Title: Chlorocebus sabaeus SDF2 (Stromal cell derived factor 2)

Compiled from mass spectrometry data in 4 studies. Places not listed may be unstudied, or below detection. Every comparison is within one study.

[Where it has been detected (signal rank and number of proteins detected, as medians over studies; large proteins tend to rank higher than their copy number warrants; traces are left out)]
Vero E6 cells (Chlorocebus sabaeus with Severe acute respiratory syndrome coronavirus 2) | rank 1200 of 4400 (3 studies, 1100 to 2700)
Vero E6 cells | rank 1800 of 5100 (2 studies, 1000 to 2600)
COS-7 cells | rank 2900 of 7900 (1 study)